## Macaca mulatta SGTB Small glutamine-rich tetratricopeptide repeat-containing protein beta

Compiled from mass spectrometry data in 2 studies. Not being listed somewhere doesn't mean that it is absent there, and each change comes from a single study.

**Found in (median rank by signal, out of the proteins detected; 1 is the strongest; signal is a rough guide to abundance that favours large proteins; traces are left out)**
• frontal pole | no. 730 of 6000 (1 study)
• superior temporal gyrus | no. 790 of 6000 (1 study)
• supramarginal gyrus | no. 1100 of 6200 (1 study)
• hypothalamus | no. 1200 of 6100 (1 study)
• hippocampus | no. 1500 of 5800 (1 study)
• entorhinal cortex | no. 750 of 1300 (1 study)
• femoral artery | no. 1400 of 3500 (1 study)
• aortic arch | no. 1800 of 4800 (1 study)
• carotid artery | no. 1900 of 4500 (1 study)
• pituitary gland | no. 3400 of 7200 (1 study)